== Zea mays LOC100191932 Pyridoxal phosphate homeostasis protein [B4FAQ2] ==

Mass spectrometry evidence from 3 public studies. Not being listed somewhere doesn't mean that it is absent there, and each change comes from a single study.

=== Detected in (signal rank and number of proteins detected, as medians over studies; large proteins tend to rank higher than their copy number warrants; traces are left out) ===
  leaf: no. 1200 of 1700 (1 study)
  root: no. 2200 of 5200 (1 study)

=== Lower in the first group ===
  PEG osmotic stress vs control in sensitive line, in leaves of popcorn maize seedlings of the osmotic-sensitive inbred line 1877-3: 1.5x (n=3)